Vacuolar protein sorting-associated protein 20 (VPS20), Saccharomyces cerevisiae

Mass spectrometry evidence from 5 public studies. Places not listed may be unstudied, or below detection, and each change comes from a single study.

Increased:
  Saccharomyces cerevisiae chemostat cultures at dilution rate 0.2 per hour; nitrogen limitation (C/N 50) vs carbon limitation: 1.5x (n=2)
  chromatin fraction of alpha-factor G1-arrested Saccharomyces cerevisiae cells; Zeocin vs untreated, in wild-type cells: 1.4x (n=3)

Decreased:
  Saccharomyces cerevisiae W303-derived yeast cells; atg13 pho81 double deletion vs wild type, both under nitrogen starvation: quantified only in WT N-starved (n=3)

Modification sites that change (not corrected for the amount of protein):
  S147 phosphorylation (Q04272): Saccharomyces cerevisiae cells grown in synthetic dextrose complete medium; rapamycin for 1 h vs untreated, in npr1 deletion cells: 1.9x higher (n=3)
  S147 phosphorylation (Q04272): Saccharomyces cerevisiae wild-type cells grown in synthetic dextrose complete medium; nitrogen starvation vs exponential growth, wild type: 2.4x higher (n=6)